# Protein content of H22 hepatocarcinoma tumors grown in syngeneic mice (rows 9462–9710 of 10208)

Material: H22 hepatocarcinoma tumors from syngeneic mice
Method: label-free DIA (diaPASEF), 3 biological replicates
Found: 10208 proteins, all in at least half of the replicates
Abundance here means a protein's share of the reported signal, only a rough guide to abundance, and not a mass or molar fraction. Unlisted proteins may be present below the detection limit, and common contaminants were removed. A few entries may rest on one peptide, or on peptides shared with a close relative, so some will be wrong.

gene	accession	name	abundance (ppm)
Aste1	Q8BIR2	Single-strand DNA endonuclease ASTE1	0.97
Whamm	Q571B6	WASP homolog-associated protein with actin, membranes and microtubules	0.97
Bmp4	P21275	Bone morphogenetic protein 4	0.97
Etfrf1	Q91V16	Electron transfer flavoprotein regulatory factor 1	0.97
Mcm8	Q9CWV1	DNA helicase MCM8	0.97
Mthfd2l	D3YZG8	Bifunctional methylenetetrahydrofolate dehydrogenase/cyclohydrolase 2, mitochondrial	0.97
Slx4ip	Q9D7Y9	Protein SLX4IP	0.97
Sgcg	P82348	Gamma-sarcoglycan	0.96
Prkce	P16054	Protein kinase C epsilon type	0.96
Stap2	Q8R0L1	Signal-transducing adaptor protein 2	0.96
Adam3	F8VQ03	A disintegrin and metallopeptidase domain 3	0.96
Ipp	P28575	Actin-binding protein IPP	0.96
Apc	Q61315	Adenomatous polyposis coli protein	0.96
Adcy6	Q01341	Adenylate cyclase type 6	0.96
Dgcr2	P98154	Integral membrane protein DGCR2/IDD	0.96
Mapkbp1	Q6NS57	Mitogen-activated protein kinase-binding protein 1	0.95
Cenpw	Q3URR0	Centromere protein W	0.95
Slc35f5	Q8R314	Solute carrier family 35 member F5	0.95
Znrf1	Q91V17	E3 ubiquitin-protein ligase ZNRF1	0.95
Zc3h12a	Q5D1E7	Endoribonuclease ZC3H12A	0.95
Fhl5	Q9WTX7	Four and a half LIM domains protein 5	0.95
Pik3r5	Q5SW28	Phosphoinositide 3-kinase regulatory subunit 5	0.95
Trmt2b	Q8BQJ6	tRNA (uracil-5-)-methyltransferase homolog B	0.95
Pkd1l1	Q8R526	Polycystin-1-like protein 1	0.95
Ift46	Q9DB07	Intraflagellar transport protein 46 homolog	0.95
Pomk	Q3TUA9	Protein O-mannose kinase	0.95
Mical3	Q8CJ19	[F-actin]-monooxygenase MICAL3	0.95
Ppl	Q9R269	Periplakin	0.95
Pyurf	Q9D1C3	Protein preY, mitochondrial	0.95
Znf513	Q6PD29	Zinc finger protein 513	0.95
Mterf1b/Mterf1a	B9EJ57	Transcription termination factor 1b, mitochondrial	0.95
Msantd4	Q91YU3	Myb/SANT-like DNA-binding domain-containing protein 4	0.94
Prf1	P10820	Perforin-1	0.94
Kdm8	Q9CXT6	Bifunctional peptidase and arginyl-hydroxylase JMJD5	0.94
Kdm6b	Q5NCY0	Lysine-specific demethylase 6B	0.94
Znf583	Q3V080	Zinc finger protein 583	0.94
Rest	Q8VIG1	RE1-silencing transcription factor	0.94
Caap1	Q8VDY9	Caspase activity and apoptosis inhibitor 1	0.94
Cpne7	Q0VE82	Copine-7	0.94
Gng11	P61953	Guanine nucleotide-binding protein G(I)/G(S)/G(O) subunit gamma-11	0.94
Shank3	Q4ACU6	SH3 and multiple ankyrin repeat domains protein 3	0.94
Chchd5	Q9CQP3	Coiled-coil-helix-coiled-coil-helix domain-containing protein 5	0.94
Tamalin	Q9JJA9	General receptor for phosphoinositides 1-associated scaffold protein	0.94
Odf2	A3KGV1	Outer dense fiber protein 2	0.94
Znf276	Q8CE64	Zinc finger protein 276	0.94
Pla2g12a	Q9EPR2	Group XIIA secretory phospholipase A2	0.94
Rccd1	Q8BTU7	RCC1 domain-containing protein 1	0.94
Rcan3	Q9JKK0	Calcipressin-3	0.93
Mrgprf	Q8VCJ6	Mas-related G-protein coupled receptor member F	0.93
Sfmbt1	Q9JMD1	Scm-like with four MBT domains protein 1	0.93
Elmo3	Q8BYZ7	Engulfment and cell motility protein 3	0.93
Arhgap42	B2RQE8	Rho GTPase-activating protein 42	0.93
Gucy1a1	Q9ERL9	Guanylate cyclase soluble subunit alpha-1	0.93
Mcf2l	Q64096	Guanine nucleotide exchange factor DBS	0.93
Ighv1-84	P06327	Immunoglobulin heavy variable 1-84	0.93
Dync2h1	Q45VK7	Cytoplasmic dynein 2 heavy chain 1	0.92
Gpr176	Q80WT4	G-protein coupled receptor 176	0.92
Mpdz	Q8VBX6	Multiple PDZ domain protein	0.92
Tbc1d8	Q9Z1A9	TBC1 domain family member 8	0.92
Trerf1	Q8BXJ2	Transcriptional-regulating factor 1	0.92
Znf728	Q6P5C7	Zinc finger protein 728	0.92
Slc2a9	Q3T9X0	Solute carrier family 2, facilitated glucose transporter member 9	0.92
Efs	Q64355	Embryonal Fyn-associated substrate	0.92
Slc35e2a	Q8C811	Solute carrier family 35 member E2A	0.92
Zc3hav1l	Q8BFR1	Zinc finger CCCH-type antiviral protein 1-like	0.92
Fnip2	Q80TD3	Folliculin-interacting protein 2	0.92
Matk	P41242	Megakaryocyte-associated tyrosine-protein kinase	0.91
Hoxd8	P23463	Homeobox protein Hox-D8	0.91
Cchcr1	Q8K2I2	Coiled-coil alpha-helical rod protein 1	0.91
Jag1	Q9QXX0	Protein jagged-1	0.91
Znf691	Q3TDE8	Zinc finger protein 691	0.91
Kiaa1671	Q8BRV5	Uncharacterized protein KIAA1671	0.91
Rundc1	Q0VDN7	RUN domain-containing protein 1	0.91
Tepsin	Q3U3N6	AP-4 complex accessory subunit Tepsin	0.91
Dhrs7c	Q8CHS7	Dehydrogenase/reductase SDR family member 7C	0.91
Zscan20	B2KFW1	Zinc finger and SCAN domain-containing protein 20	0.91
Kmt5b	Q3U8K7	Histone-lysine N-methyltransferase KMT5B	0.91
Lbh	Q9CX60	Protein LBH	0.91
Galnt16	Q9JJ61	Polypeptide N-acetylgalactosaminyltransferase 16	0.91
Mapk11	Q9WUI1	Mitogen-activated protein kinase 11	0.91
Vangl1	Q80Z96	Vang-like protein 1	0.91
Usp1	Q8BJQ2	Ubiquitin carboxyl-terminal hydrolase 1	0.91
Dtnb	O70585	Dystrobrevin beta	0.9
Ccndbp1	Q3TVC7	Cyclin-D1-binding protein 1	0.9
Fuz	Q3UYI6	Protein fuzzy homolog	0.9
Traf5	P70191	TNF receptor-associated factor 5	0.9
Cep95	Q8BVV7	Centrosomal protein of 95 kDa	0.9
Klf10	O89091	Krueppel-like factor 10	0.9
Zbed4	Q80WQ9	Zinc finger BED domain-containing protein 4	0.9
Tasor2	Q5DTT3	Protein TASOR 2	0.9
Btbd9	Q8C726	BTB/POZ domain-containing protein 9	0.9
Slc5a7	Q8BGY9	High affinity choline transporter 1	0.89
St7l	Q8K4P7	Suppressor of tumorigenicity 7 protein-like	0.89
Cfap300	Q8CC70	Cilia- and flagella-associated protein 300	0.89
Sned1	Q70E20	Sushi, nidogen and EGF-like domain-containing protein 1	0.89
Hps4	Q99KG7	BLOC-3 complex member HPS4	0.89
Ticam1	Q80UF7	TIR domain-containing adapter molecule 1	0.89
Mdm1	Q9D067	Nuclear protein MDM1	0.89
Srpx	Q9R0M3	Sushi-repeat-containing protein SRPX	0.89
Foxo4	Q9WVH3	Forkhead box protein O4	0.89
Ccp110	Q7TSH4	Centriolar coiled-coil protein of 110 kDa	0.89
Flrt2	Q8BLU0	Leucine-rich repeat transmembrane protein FLRT2	0.89
Mief2	Q5NCS9	Mitochondrial dynamics protein MID49	0.88
Grem1	O70326	Gremlin-1	0.88
Myom3	A2ABU4	Myomesin-3	0.88
Mus81	Q91ZJ0	Structure-specific endonuclease subunit MUS81	0.88
Ppm1m	Q8BU27	Protein phosphatase 1M	0.88
Sh3tc2	Q80VA5	SH3 domain and tetratricopeptide repeat-containing protein 2	0.88
Nudt17	Q9CWD3	m7GpppN-mRNA hydrolase NUDT17	0.88
Slc2a13	Q3UHK1	Proton myo-inositol cotransporter	0.88
Rbm20	Q3UQS8	RNA-binding protein 20	0.88
Nrap	Q80XB4	Nebulin-related-anchoring protein	0.87
Cobl	Q5NBX1	Protein cordon-bleu	0.87
Mrpl52	Q9D0Y8	Large ribosomal subunit protein mL52	0.87
Nr1d1	Q3UV55	Nuclear receptor subfamily 1 group D member 1	0.87
Fbxl12	Q9EPX5	F-box/LRR-repeat protein 12	0.87
Napepld	Q8BH82	N-acyl-phosphatidylethanolamine-hydrolyzing phospholipase D	0.87
Igsf3	Q6ZQA6	Immunoglobulin superfamily member 3	0.87
Rnf41	Q8BH75	E3 ubiquitin-protein ligase NRDP1	0.87
Kif26b	Q7TNC6	Kinesin-like protein KIF26B	0.87
Anks3	Q9CZK6	Ankyrin repeat and SAM domain-containing protein 3	0.86
Adprm	Q99KS6	Manganese-dependent ADP-ribose/CDP-alcohol diphosphatase	0.86
Gp5	O08742	Platelet glycoprotein V	0.86
Zscan26	Q5RJ54	Zinc finger and SCAN domain-containing protein 26	0.86
Iftap	Q9CQI4	Intraflagellar transport-associated protein	0.86
Skt	A2AQ25	Sickle tail protein	0.86
Q91Z58	Q91Z58	Uncharacterized protein C6orf132 homolog	0.86
Brca2	P97929	Breast cancer type 2 susceptibility protein homolog	0.85
Speg	Q62407	Striated muscle-specific serine/threonine-protein kinase	0.85
Mtnap1	Q6PIX9	Mitochondrial nucleoid-associated protein 1	0.85
Acot4	Q8BWN8	Peroxisomal succinyl-coenzyme A thioesterase	0.85
Spata13	Q5DU57	Spermatogenesis-associated protein 13	0.85
Tyro3	P55144	Tyrosine-protein kinase receptor TYRO3	0.85
Fcho1	Q8K285	F-BAR domain only protein 1	0.84
Prxl2c	Q9D1A0	Peroxiredoxin-like 2C	0.84
Tnfrsf4	P47741	Tumor necrosis factor receptor superfamily member 4	0.84
C1rb	Q8CFG9	Complement C1r-B subcomponent	0.84
Rab19	P35294	Ras-related protein Rab-19	0.84
Zfp62	Q8C827	Zinc finger protein 62	0.84
Epsti1	Q8VDI1	Epithelial-stromal interaction protein 1	0.84
Rad54l2	Q99NG0	Helicase ARIP4	0.84
Tlr6	Q9EPW9	Toll-like receptor 6	0.84
Dcaf17	Q3TUL7	DDB1- and CUL4-associated factor 17	0.84
Nptxr	Q99J85	Neuronal pentraxin receptor	0.83
Arl4c	P61208	ADP-ribosylation factor-like protein 4C	0.83
Mfap4	Q9D1H9	Microfibril-associated glycoprotein 4	0.83
Mettl4	Q3U034	N(6)-adenine-specific methyltransferase METTL4	0.83
Zfp37	P17141	Zinc finger protein 37	0.83
Selp	Q01102	P-selectin	0.83
Wnt5a/Wnt5b	P22725	Protein Wnt-5a	0.83
Uqcc6	Q8BTC1	Ubiquinol-cytochrome c reductase complex assembly factor 6	0.83
Cdx2	P43241	Homeobox protein CDX-2	0.83
Gstm4	Q8R5I6	Glutathione S-transferase Mu 4	0.83
Angptl4	Q9Z1P8	Angiopoietin-related protein 4	0.83
Ccdc69	Q3TCJ8	Coiled-coil domain-containing protein 69	0.83
Bok	O35425	Bcl-2-related ovarian killer protein	0.83
Phf13	Q8K2W6	PHD finger protein 13	0.83
Rbl2	Q64700	Retinoblastoma-like protein 2	0.83
Ptprf	A2A8L5	Receptor-type tyrosine-protein phosphatase F	0.82
Tmem39a	Q9CYC3	Transmembrane protein 39A	0.82
Six5	P70178	Homeobox protein SIX5	0.82
Kifc3	O35231	Kinesin-like protein KIFC3	0.82
Tmod4	Q9JLH8	Tropomodulin-4	0.82
Cry2	Q9R194	Cryptochrome-2	0.82
Abtb1	Q99LJ2	Ankyrin repeat and BTB/POZ domain-containing protein 1	0.81
Abhd14a	Q922Q6	Protein ABHD14A	0.81
Myoz3	Q8R4E4	Myozenin-3	0.81
A4galt	Q67BJ4	Lactosylceramide 4-alpha-galactosyltransferase	0.81
Appbp2	Q9DAX9	Amyloid protein-binding protein 2	0.81
Serpina11	Q8CIE0	Serpin A11	0.81
Rassf8	Q8CJ96	Ras association domain-containing protein 8	0.81
Ankrd9	Q8BH83	Ankyrin repeat domain-containing protein 9	0.81
Sspo	Q8CG65	SCO-spondin	0.81
Socs6	Q9JLY0	Suppressor of cytokine signaling 6	0.81
Poc5	Q9DBS8	Centrosomal protein POC5	0.81
Mlx	O08609	Max-like protein X	0.81
Mfsd9	Q8C0T7	Major facilitator superfamily domain-containing protein 9	0.81
Taf4b	G5E8Z2	Transcription initiation factor TFIID subunit 4B	0.8
Kif3c	O35066	Kinesin-like protein KIF3C	0.8
Mmrn1	B2RPV6	Multimerin-1	0.8
Fbxo46	Q8BG80	F-box only protein 46	0.8
Efcab7	Q8VDY4	EF-hand calcium-binding domain-containing protein 7	0.8
Pcsk5	Q04592	Proprotein convertase subtilisin/kexin type 5	0.8
Tiam2	Q6ZPF3	Rho guanine nucleotide exchange factor TIAM2	0.8
Cuedc1	Q8R3V6	CUE domain-containing protein 1	0.8
Ccdc92	Q8VDN4	Coiled-coil domain-containing protein 92	0.79
Myzap	Q3UIJ9	Myocardial zonula adherens protein	0.79
Ankrd11	E9Q4F7	Ankyrin repeat domain-containing protein 11	0.79
Tmod2	Q9JKK7	Tropomodulin-2	0.79
F11	Q91Y47	Coagulation factor XI	0.78
Abtb2	Q7TQI7	Ankyrin repeat and BTB/POZ domain-containing protein 2	0.78
Reps2	Q80XA6	RalBP1-associated Eps domain-containing protein 2	0.78
Plekhg2	Q6KAU7	Pleckstrin homology domain-containing family G member 2	0.78
Tcf7	Q00417	Transcription factor 7	0.78
Kctd6	Q8BNL5	BTB/POZ domain-containing protein KCTD6	0.78
Cldn6	Q9Z262	Claudin-6	0.78
Cyp2j6	O54750	Cytochrome P450 2J6	0.78
Cytip	Q91VY6	Cytohesin-interacting protein	0.78
Ebf3	O08791	Transcription factor COE3	0.78
Cdh2	P15116	Cadherin-2	0.78
Adam19	O35674	Disintegrin and metalloproteinase domain-containing protein 19	0.78
Bdp1	Q571C7	Transcription factor TFIIIB component B'' homolog	0.77
Pou4f2	Q63934	POU domain, class 4, transcription factor 2	0.77
Hamp	Q9EQ21	Hepcidin	0.77
Slc49a3	Q8CE47	Solute carrier family 49 member A3	0.77
Tmc8	Q7TN58	Transmembrane channel-like protein 8	0.77
Lims2	Q91XD2	LIM and senescent cell antigen-like-containing domain protein 2	0.77
Fv1	P70213	Friend virus susceptibility protein 1	0.76
Zfp120	Q8BZW4	Zinc finger protein 120	0.76
Nlrc4	Q3UP24	NLR family CARD domain-containing protein 4	0.76
Cul9	Q80TT8	Cullin-9	0.76
Hspb7	P35385	Heat shock protein beta-7	0.76
Foxg1	Q60987	Forkhead box protein G1	0.76
Asb13	Q8VBX0	Ankyrin repeat and SOCS box protein 13	0.76
Fstl3	Q9EQC7	Follistatin-related protein 3	0.76
Rhpn2	Q8BWR8	Rhophilin-2	0.76
Intu	Q059U7	Protein inturned	0.75
Fsd1l	Q8BYN5	FSD1-like protein	0.75
Nuggc	D3YWJ0	Nuclear GTPase SLIP-GC	0.75
Ptprg	Q05909	Receptor-type tyrosine-protein phosphatase gamma	0.75
Adamts15	P59384	A disintegrin and metalloproteinase with thrombospondin motifs 15	0.75
Il13ra1	O09030	Interleukin-13 receptor subunit alpha-1	0.75
Znf654	Q9DAU9	Zinc finger protein 654	0.75
Ercc6	F8VPZ5	DNA excision repair protein ERCC-6	0.75
Wdsub1	Q9D0I6	WD repeat, SAM and U-box domain-containing protein 1	0.75
Hyal1	Q91ZJ9	Hyaluronidase-1	0.75
Cep78	Q6IRU7	Centrosomal protein of 78 kDa	0.75
Dcaf12	Q8BGZ3	DDB1- and CUL4-associated factor 12	0.74
Plekhn1	Q8C886	Probable pleckstrin homology domain-containing family N member 1	0.74
Bicc1	Q99MQ1	Protein bicaudal C homolog 1	0.74
Wsb1	O54927	WD repeat and SOCS box-containing protein 1	0.74
Trim37	Q6PCX9	E3 ubiquitin-protein ligase TRIM37	0.74
Slf1	Q8R3P9	SMC5-SMC6 complex localization factor protein 1	0.74
Dzip3	Q7TPV2	E3 ubiquitin-protein ligase DZIP3	0.74
Fibin	Q9CQS3	Fin bud initiation factor homolog	0.74
Slamf7	Q8BHK6	SLAM family member 7	0.74
Irs2	P81122	Insulin receptor substrate 2	0.73
Pskh1	Q91YA2	Serine/threonine-protein kinase H1	0.73
Reck	Q9Z0J1	Reversion-inducing cysteine-rich protein with Kazal motifs	0.73
Slc36a4	Q8CH36	Neutral amino acid uniporter 4	0.73
Bcl3	Q9Z2F6	B-cell lymphoma 3 protein homolog	0.73
Cep57	Q8CEE0	Centrosomal protein of 57 kDa	0.73
Ankrd1	Q9CR42	Ankyrin repeat domain-containing protein 1	0.73
Mgmt	P26187	Methylated-DNA--protein-cysteine methyltransferase	0.73
Cd4	P06332	T-cell surface glycoprotein CD4	0.72
Epha5	Q60629	Ephrin type-A receptor 5	0.72
Bcorl1	A2AQH4	BCL-6 corepressor-like protein 1	0.72
Kdr	P35918	Vascular endothelial growth factor receptor 2	0.72
Foxm1	O08696	Forkhead box protein M1	0.72